## Zea mays ZEAMMB73_Zm00001d017274 Phenylalanine ammonia-lyase

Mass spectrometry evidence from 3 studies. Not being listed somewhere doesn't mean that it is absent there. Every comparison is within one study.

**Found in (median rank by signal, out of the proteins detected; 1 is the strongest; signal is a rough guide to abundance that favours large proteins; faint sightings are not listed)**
• root (Zea mays with Herbaspirillum seropedicae); rank 43 of 1000 (1 study)
• root; rank 400 of 3700 (2 studies, 310 to 500)

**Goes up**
• Herbaspirillum seropedicae HRC54 inoculation vs uninoculated — roots of maize seedlings (var. Dekalb 7815) grown in CaCl2 solution — 1.6x (n=3)